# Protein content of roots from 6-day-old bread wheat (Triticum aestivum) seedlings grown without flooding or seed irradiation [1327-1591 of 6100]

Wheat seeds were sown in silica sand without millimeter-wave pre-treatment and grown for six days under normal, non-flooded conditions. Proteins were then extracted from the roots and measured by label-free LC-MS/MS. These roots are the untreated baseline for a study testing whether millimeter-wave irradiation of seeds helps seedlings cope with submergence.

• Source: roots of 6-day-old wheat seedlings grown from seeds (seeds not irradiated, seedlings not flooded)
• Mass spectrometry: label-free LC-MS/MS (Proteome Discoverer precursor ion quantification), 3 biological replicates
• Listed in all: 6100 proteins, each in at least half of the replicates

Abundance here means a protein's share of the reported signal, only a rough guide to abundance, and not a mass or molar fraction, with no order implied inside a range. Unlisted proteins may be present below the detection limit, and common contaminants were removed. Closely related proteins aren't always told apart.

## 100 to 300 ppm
Subtilisin-chymotrypsin inhibitor-2A (A0A3B5YQP2); Glycoside hydrolase family 31 N-terminal domain-containing protein (A0A3B5YYD8); Isopentenyl-diphosphate Delta-isomerase (A0A3B6AXB7); Subtilisin-chymotrypsin inhibitor-2A (A0A3B6D9I1); Transaldolase (A0A3B6H0W1); Intron-binding protein aquarius (A0A3B6JGN8); Uncharacterized protein (A0A3B6KDC8); Pribosyltran domain-containing protein (A0A3B6NT22); 60S ribosomal protein L7a (A0A3B6SID4).
Abhydrolase_3 domain-containing protein (A0A3B6TLY2); Genome assembly, chromosome: II (CAMPLR22A2D_LOCUS1474) [W5C6E7]; Genome assembly, chromosome: II (CAMPLR22A2D_LOCUS2628) [A0A1D5UIU1]; Histidinol dehydrogenase, chloroplastic (CAMPLR22A2D_LOCUS2914) [W5BRW5]; Genome assembly, chromosome: II (CAMPLR22A2D_LOCUS3692) [A0A1D5UJQ4]; Genome assembly, chromosome: II (CAMPLR22A2D_LOCUS4422) [W5ASF3]; L-galactono-1,4-lactone dehydrogenase (GLDH) [W5FJN8]; Hypersensitive response protein (hir1) [A5HE90]; Aminomethyltransferase (LOC123046778) [A0A3B6CFK1].
glutathione transferase (LOC123049448) [A0A3B5XZ71]; Uncharacterized protein (LOC123051845) [A0A3B5Y0I3]; Uncharacterized protein (LOC123053095) [A0A3B6DCM1]; 3-oxoacyl-[acyl-carrier-protein] reductase (LOC123053106) [A0A3B6DDY7]; Peroxidase (LOC123061026) [A0A3B6EE65]; Pyruvate kinase (LOC123061107) [A0A1D5WW05]; TPT domain-containing protein (LOC123062328) [A0A3B6EME0]; NAD(P)H dehydrogenase (quinone) (LOC123063469) [A0A3B6EUE7]; J domain-containing protein (LOC123063757) [A0A3B6ES88].
Acyl-[acyl-carrier-protein] desaturase (LOC123071997) [A0A3B6FVN1]; Abhydrolase_2 domain-containing protein (LOC123077606) [A0A3B6GQ38]; RRM domain-containing protein (LOC123078559) [A0A3B6GU25]; Uncharacterized protein (LOC123079258) [A0A3B6GZN7]; 2-hydroxyacyl-CoA lyase (LOC123080437) [A0A3B6H4R5]; ENTH domain-containing protein (LOC123085449) [A0A3B6HTF8]; Lactamase_B domain-containing protein (LOC123085775) [A0A3B6HR92]; mitochondrial processing peptidase (LOC123092990) [A0A3B6IVK1]; Beta-amylase (LOC123094045) [A0A3B6J0P1].
SERPIN domain-containing protein (LOC123096139) [A0A3B6JDS9]; Methylthioribose-1-phosphate isomerase (LOC123096367) [A0A3B6JFM6]; Caleosin (LOC123098208) [A0A3B6JKY4]; WPP domain-containing protein (LOC123098312) [A0A3B6JLX7]; Uncharacterized protein (LOC123102469) [A0A3B6KDM2]; Peptidase S9 prolyl oligopeptidase catalytic domain-containing protein (LOC123102664) [A0A3B6LI12]; Actin (LOC123102963) [W5FAY5]; ACT domain-containing protein ACR (LOC123102995) [A0A3B6KFJ0]; Glutamine amidotransferase type-1 domain-containing protein (LOC123103246) [A0A3B6KGJ0].
Protein kinase domain-containing protein (LOC123103341) [A0A3B6KHJ3]; PKS_ER domain-containing protein (LOC123103751) [A0A3B6KIN8]; Uncharacterized protein (LOC123110926) [A0A3B6LIR6]; Coatomer subunit zeta (LOC123111557) [A0A3B6LJ05]; TPT domain-containing protein (LOC123111652) [A0A3B6LLB3]; Phytocyanin domain-containing protein (LOC123113847) [A0A3B6LVX5]; Epimerase domain-containing protein (LOC123114335) [A0A3B6LYJ8]; Translin (LOC123119281) [A0A3B5YVD2]; EF-hand domain-containing protein (LOC123121281) [A0A3B5YWU5].
PKS_ER domain-containing protein (LOC123121536) [A0A3B6MS57]; 20 kDa chaperonin, chloroplastic (LOC123121549) [A0A3B6MRX0]; 40S ribosomal protein S17 (LOC123121722) [A0A3B5YWZ3]; Pantothenate kinase 2 (LOC123122308) [A0A3B6MVT1]; DNA-directed RNA polymerase subunit beta (LOC123122719) [A0A341W6K0]; RRM domain-containing protein (LOC123127335) [A0A3B6NPG0]; Eukaryotic translation initiation factor 3 subunit G (LOC123128697) [A0A3B6NWB4]; P450 (LOC123129970) [A0A3B6NIY4]; Uncharacterized protein (LOC123132046) [A0A3B6NLF4].
Protein arginine N-methyltransferase (LOC123132175) [A0A3B6NK94]; Fumarylacetoacetase (LOC123136727) [A0A3B6PK79]; Glycosyltransferase (LOC123137106) [A0A3B5Z1J3]; Aconitase_C domain-containing protein (LOC123137736) [A0A3B6PQ12]; Subtilisin-like protease (LOC123138499) [A0A3B6PT24]; Germin-like protein (LOC123142134) [A0A3B6QNT2]; glutathione transferase (LOC123143964) [A0A3B6QEX0]; PPR_long domain-containing protein (LOC123144792) [A0A3B6QHU9]; Ubiquitin carboxyl-terminal hydrolase (LOC123144987) [A0A3B6QG10].
4-aminobutyrate--pyruvate transaminase (LOC123156993) [A0A3B6SNC5]; Oxidored_FMN domain-containing protein (LOC123162278) [A0A3B5ZMD5]; alpha-glucosidase (LOC123165524) [A0A3B6TQ53]; SPX domain-containing protein (LOC123170023) [A0A3B6TJC1]; Uncharacterized protein (LOC123179905) [A0A3B5ZMR2]; Cytochrome b5 heme-binding domain-containing protein (LOC123181343) [A0A3B5ZTU8]; Inorganic diphosphatase (LOC123182154) [A0A3B5ZY51]; Thioredoxin (LOC123182554) [A0A3B5ZYU5]; Formylglycinamide ribonucleotide amidotransferase (LOC123182810) [A0A3B6A184].
DNA damage-binding protein 1 (LOC123183372) [A0A3B6A2L6]; SUMO-activating enzyme subunit (LOC123188149) [A0A3B6AUN9]; MI domain-containing protein (LOC123188312) [A0A3B6AX40]; Adenosylhomocysteinase (LOC123190618) [A0A3B6B781]; CULLIN_2 domain-containing protein (LOC123191196) [A0A1D6RH05]; Uncharacterized protein (LOC542908) [A0A3B5ZWM4]; Glutathione-S-transferase Cla47 (LOC543066) [Q8LGN6]; NADH dehydrogenase subunit 2 (nad2) [O21359]; Putative PDI-like protein (pdil6-1) [D8L9A6].
H(+)/Pi cotransporter (PHT1.3-D1) [A0A0E3IDZ3]; Ribosomal protein L3 (RPL3) [Q08G39]; Ribosomal protein S4 (rps4) [Q332N7]; Dolichyl-diphosphooligosaccharide--protein glycosyltransferase subunit 2 (TAA_ctg0091b.00200.1) [D8L9J3]; Fe2OG dioxygenase domain-containing protein (TRAES_3BF041300020CFD_c1) [A0A077S3Y0]; 40S ribosomal protein S23 (TRAES_3BF041800030CFD_c1) [A0A077RWB9]; GFO_IDH_MocA domain-containing protein (TRAES_3BF074200060CFD_c1) [A0A077RR82]; Uncharacterized protein (TRAES_3BF089200070CFD_c1) [W5D4C8]; Xylanase inhibitor protein (xipI) [R9UNY9].

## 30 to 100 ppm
Glycosyltransferase (5,3GT2) [A0A2X0SBT3]; Rab18l (A0A0M4AX85); Translocase of chloroplast (A0A1W5RME7); Malic enzyme (A0A3B5YUN8); WD_REPEATS_REGION domain-containing protein (A0A3B5Z4Q0); Inositol-tetrakisphosphate 1-kinase (A0A3B6A086); RRM domain-containing protein (A0A3B6DEK0); Malic enzyme (A0A3B6EHW7); Pyrroline-5-carboxylate reductase (A0A3B6H2J0); 68 kDa protein HP68 (A0A3B6JII0); Uncharacterized protein (A0A3B6JKK6); 3-hydroxy-3-methylglutaryl coenzyme A synthase (A0A3B6JQ17).
Uncharacterized protein (A0A3B6LZ71); NB-ARC domain-containing protein (A0A3B6QCG5); TPR_MLP1_2 domain-containing protein (A0A3B6QL57); Ubiquitin carboxyl-terminal hydrolase (A0A3B6QL88); Aminotran_1_2 domain-containing protein (A0A3B6QM94); Alpha-amylase tetrameric inhibitor subunit CM3 (A0A7H1K1W8); Actin (ACT-1) [Q5EWZ1]; Blue copper protein (BCP) [C7AE91]; NADH dehydrogenase [ubiquinone] iron-sulfur protein 4, mitochondrial (CAMPLR22A2D_LOCUS1778) [A0A7H4LEY4]; Genome assembly, chromosome: II (CAMPLR22A2D_LOCUS2792) [A0A7H4LHU3]; Protein-methionine-S-oxide reductase (CAMPLR22A2D_LOCUS3409) [A0A1D6D8Z4]; 6,7-dimethyl-8-ribityllumazine synthase (CAMPLR22A2D_LOCUS3529) [A0A1D5UGR3].
D-3-phosphoglycerate dehydrogenase (CAMPLR22A2D_LOCUS5073) [A0A7H4LPA3]; Genome assembly, chromosome: II (CAMPLR22A2D_LOCUS735) [A0A1D6RPZ0]; Glutamate decarboxylase (gad1) [I0JTT9]; Protein H2A.5 (H2A-2) [Q43213]; Acetolactate synthase (imi2) [Q84U07]; Malic enzyme (LOC100286394) [A0A3B6FHY0]; 1,2-dihydroxy-3-keto-5-methylthiopentene dioxygenase (LOC100415845) [W5DWS0]; 40S ribosomal protein S7 (LOC123042186) [A0A3B5XXA2]; Eukaryotic translation initiation factor 3 subunit M (LOC123043265) [A0A3B6BY61]; GRAM domain-containing protein (LOC123044171) [A0A3B6C2C6]; Glutathione hydrolase (LOC123045645) [A0A3B6C7Z9]; Prefoldin subunit 2 (LOC123046713) [A0A3B6CCQ6].
Molybdopterin molybdenumtransferase (LOC123046986) [A0A3B6CE96]; Glutathione S-transferase (LOC123049460) [A0A3B5XZG4]; DSK2a (LOC123051293) [A0A3B5XZQ6]; Phospholipase A-2-activating protein (LOC123052907) [A0A3B6C5J8]; DUF1682 domain-containing protein (LOC123057141) [A0A3B5Y209]; Serine/threonine-protein phosphatase 5 (LOC123060605) [A0A3B6ED37]; Eukaryotic translation initiation factor 3 subunit L (LOC123060790) [A0A3B6EFG4]; TPT domain-containing protein (LOC123060806) [A0A1D5SXT1]; SUN domain-containing protein (LOC123061062) [A0A3B6EEP2]; Rab-GAP TBC domain-containing protein (LOC123062509) [A0A3B6EL07]; Aldo_ket_red domain-containing protein (LOC123062591) [A0A3B6EQD7]; Reticulon-like protein (LOC123063761) [A0A3B5Y519].
ADP,ATP carrier protein (LOC123070225) [A0A3B6FR44]; Phospholipase D (LOC123077627) [A0A3B6GQ57]; GTP-binding protein SAR1A (LOC123078042) [A0A3B6GRT1]; RNA helicase (LOC123078347) [A0A3B6GVX0]; MRP-S28 domain-containing protein (LOC123079245) [A0A3B6GZ75]; tRNA-binding domain-containing protein (LOC123079581) [A0A3B6H149]; Inorganic diphosphatase (LOC123081041) [A0A3B6H7N2]; VWFA domain-containing protein (LOC123085192) [A0A3B6HPL8]; Uncharacterized protein (LOC123085682) [A0A3B6HQT7]; Water stress and hypersensitive response domain-containing protein (LOC123087672) [A0A3B6HYS0]; ACB domain-containing protein (LOC123088315) [A0A3B6I0D2]; Vacuolar protein sorting-associated protein 51 homolog (LOC123091046) [A0A3B6IPJ7].
Clathrin heavy chain (LOC123091708) [A0A3B6IN20]; Ribonucloprotein (LOC123092812) [W5EH10]; Myo-inositol 1-phosphate synthase (LOC123093156) [A0A3B6IUE5]; PCI domain-containing protein (LOC123093836) [A0A3B6IVW0]; Dirigent protein (LOC123094603) [A0A3B6IQZ3]; Adenylyl cyclase-associated protein (LOC123095938) [A0A3B6JFR8]; GPI transamidase component PIG-T (LOC123096497) [A0A3B6JG51]; MIF4G domain-containing protein (LOC123097487) [A0A3B6JH53]; Peptidase_S9 domain-containing protein (LOC123097679) [A0A3B6JJJ0]; Chorismate synthase (LOC123098022) [A0A3B6JMF7]; Dolichyl-diphosphooligosaccharide--protein glycosyltransferase subunit 1 (LOC123098844) [A0A3B6JMS5]; glutathione transferase (LOC123098902) [A0A3B6JNZ9].
Clp R domain-containing protein (LOC123099189) [A0A3B6U6K4]; Oxidored_FMN domain-containing protein (LOC123103362) [A0A3B5YQ87]; Transmembrane 9 superfamily member (LOC123104797) [A0A3B6MVJ2]; Alpha-N-acetylglucosaminidase (LOC123105119) [A0A3B6KQ04]; Cupin type-1 domain-containing protein (LOC123105870) [A0A3B5YSH7]; Thaumatin-like protein (LOC123110141) [A0A3B6LF34]; Ureidoglycolate hydrolase (LOC123110500) [A0A3B6LGN4]; Peroxidase (LOC123110643) [A0A3B5YT02]; Legumain prodomain domain-containing protein (LOC123112133) [A0A3B6LMT5]; Proton pump-interactor 1 (LOC123112453) [A0A3B6LP43]; aldehyde oxidase (LOC123113609) [A0A3B6LUH0]; Glutamate dehydrogenase (LOC123113648) [A0A3B6LUP3].
Cysteine synthase (LOC123119189) [A0A3B6MJZ8]; Sulfurtransferase (LOC123119443) [A0A3B6MJS6]; UBC core domain-containing protein (LOC123119458) [W5G1U9]; Nitrile-specifier protein 5 (LOC123120832) [A0A3B6MQ73]; PKS_ER domain-containing protein (LOC123121468) [A0A3B6MSU8]; Glutathione transferase (LOC123122198) [A0A3B6MWD3]; Beta-glucosidase (LOC123122838) [A0A3B6MZB9]; Lipoxygenase (LOC123123631) [A0A3B6N2Z1]; Outer envelope pore protein 24, chloroplastic (LOC123123941) [A0A3B6N376]; PDZ domain-containing protein (LOC123128169) [A0A3B6NSS2]; Allene-oxide cyclase (LOC123128593) [A0A3B6NUZ0]; DLH domain-containing protein (LOC123131988) [A0A3B5YYM0].
glutathione transferase (LOC123132399) [A0A3B6NL98]; CTP_transf_like domain-containing protein (LOC123132553) [A0A3B6NNK2]; Glycine cleavage system H protein (LOC123132623) [A0A0C4BKB7]; Terpene cyclase/mutase family member (LOC123136217) [A0A3B6PJS1]; Apoptosis inhibitor 5 (LOC123137254) [A0A3B6PK72]; Uncharacterized protein (LOC123142717) [A0A3B5Z2M3]; UTP--glucose-1-phosphate uridylyltransferase (LOC123143248) [A0A3B6U1B5]; Calnexin (LOC123143661) [A0A3B6QB45]; Annexin (LOC123145442) [A0A3B6QHZ1]; AD domain-containing protein (LOC123145515) [W5GZ13]; Pentacotripeptide-repeat region of PRORP domain-containing protein (LOC123146349) [A0A3B6QNX0]; Chitinase (LOC123147162) [A0A3B6RP58].
ThiF domain-containing protein (LOC123147950) [A0A3B6RLS6]; demethylphylloquinone reductase (LOC123148304) [A0A3B6RBU0]; Histone H2A (LOC123148839) [A0A3B6RPN7]; Formate dehydrogenase, mitochondrial (LOC123150759) [A0A3B6RHA9]; NAD(P)H dehydrogenase (quinone) (LOC123153312) [A0A3B6RP65]; Dihydrolipoamide acetyltransferase component of pyruvate dehydrogenase complex (LOC123155652) [A0A3B6SE19]; Uncharacterized protein (LOC123159455) [A0A3B6SIK0]; CRAL-TRIO domain-containing protein (LOC123159568) [A0A3B6SLZ9]; GDSL esterase/lipase (LOC123161773) [A0A3B6STV9]; AB hydrolase-1 domain-containing protein (LOC123164095) [A0A3B5ZNF5]; Stress up-regulated Nod 19 protein (LOC123165292) [A0A3B6TJ25]; N-acyl-L-amino-acid amidohydrolase (LOC123165396) [A0A3B6TDR2].
Glycine zipper 2TM domain-containing protein (LOC123165757) [A0A1D6CTY7]; Mitochondrial pyruvate carrier (LOC123165930) [A0A3B6THW5]; Proteasome subunit beta (LOC123166869) [A0A3B6RDA4]; Esterase (LOC123167114) [A0A3B6TKX8]; NmrA domain-containing protein (LOC123167905) [A0A3B6THZ9]; UBC core domain-containing protein (LOC123169481) [W5H881]; Sulfotransferase (LOC123171211) [A0A3B5ZZ53]; Peroxidase (LOC123172175) [A0A3B5ZZT4]; Patatin (LOC123180180) [A0A3B5ZNW4]; Uncharacterized protein (LOC123180370) [A0A3B5ZRA1]; Proteasome subunit beta (LOC123180733) [A0A3B5ZSM2]; Ras-related protein Rab11D (LOC123180901) [W5ADK3].
Importin N-terminal domain-containing protein (LOC123181079) [A0A3B5ZS79]; Mitochondrial carnitine/acylcarnitine carrier-like protein (LOC123181454) [A0A3B5ZVH8]; PCI domain-containing protein (LOC123181497) [A0A3B5ZTV7]; Altered inheritance of mitochondria protein 32 (LOC123181609) [A0A3B5ZUE5]; AAA domain-containing protein (LOC123182254) [A0A3B5ZYH9]; Uncharacterized protein (LOC123182276) [A0A3B5Y314]; Endoplasmic reticulum vesicle transporter C-terminal domain-containing protein (LOC123182422) [A0A1D5SXM7]; t-SNARE coiled-coil homology domain-containing protein (LOC123182968) [A0A3B6A243]; FAD-binding PCMH-type domain-containing protein (LOC123183295) [A0A3B6A203]; Glucose-6-phosphate 1-dehydrogenase (LOC123187235) [A0A3B6AR50]; Probable histone-arginine methyltransferase CARM1 (LOC123187548) [A0A3B6D7D4]; PKS_ER domain-containing protein (LOC123188107) [A0A3B5XUJ2].
Prefoldin subunit 1 (LOC123188700) [A0A1D5U0A3]; Glycerophosphodiester phosphodiesterase (LOC123189502) [A0A3B6B1R9]; Chitinase (LOC123189632) [A0A3B6B2F0]; STI1 domain-containing protein (LOC123189923) [A0A3B6B2S4]; DUF4005 domain-containing protein (LOC123190636) [A0A3B6B5Z1]; beta-ketoacyl-[acyl-carrier-protein] synthase III (LOC123190816) [A0A3B6B899]; Lipase_3 domain-containing protein (LOC123191521) [A0A3B5XWZ9]; DUF3700 domain-containing protein (LOC543200) [A0A3B6KFR1]; Tubulin beta chain (LOC543262) [A0A3B6IJ72]; Caffeoyl-CoA O-methyltransferase (LOC543338) [A0A3B6TDJ0]; Cytosolic Fe-S cluster assembly factor NBP35 (NBP35) [A0A1D6CA07]; Flavone O-methyltransferase 1 (OMT1) [Q84N28].
0.19 dimeric alpha-amylase inhibitor (Q5UHH7); Sucrose-phosphate synthase (SPS2) [Q6EZE7]; Genome assembly, chromosome: II (SYP132) [E6Y0T1]; 2-oxoglutarate-dependent dioxygenase (TaBx6-4) [A0A3B6AQ24]; Auxin amidohydrolase (TaIAR3) [Q66VR4]; OBG-type G domain-containing protein (TRAES_3BF042100040CFD_c1) [A0A077S148]; PB1 domain-containing protein (TRAES_3BF052000020CFD_c1) [A0A077RVJ6]; DLH domain-containing protein (TRAES_3BF065100030CFD_c1) [A0A077RSY3]; Epimerase domain-containing protein (TRAES_3BF156000030CFD_c1) [A0A080YUG0]; Mitogen-activated protein kinase (WCK-1) [O81599].